Title: Arabidopsis thaliana Stearoyl-[acyl-carrier-protein] 9-desaturase 3, chloroplastic (S-ACP-DES3)

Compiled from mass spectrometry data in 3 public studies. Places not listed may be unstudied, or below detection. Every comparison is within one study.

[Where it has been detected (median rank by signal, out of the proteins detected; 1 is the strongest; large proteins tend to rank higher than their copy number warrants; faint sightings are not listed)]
cell suspension culture; rank 3200 of 4800 (1 study)

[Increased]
Arabidopsis thaliana cell suspension cultures; light-grown vs dark-grown: 1.9-fold (n=4)

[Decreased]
Arabidopsis thaliana suspension cell cultures; phosphate vs phosphate-starved: 2.5-fold (n=4)
Arabidopsis thaliana suspension cell cultures; phosphite vs phosphate-starved: 2.5-fold (n=4)
seeds of Arabidopsis thaliana accession Col-0; imbibed (48 h) vs freshly harvested seeds, polysomal fraction: quantified only in Col FH poly (n=3)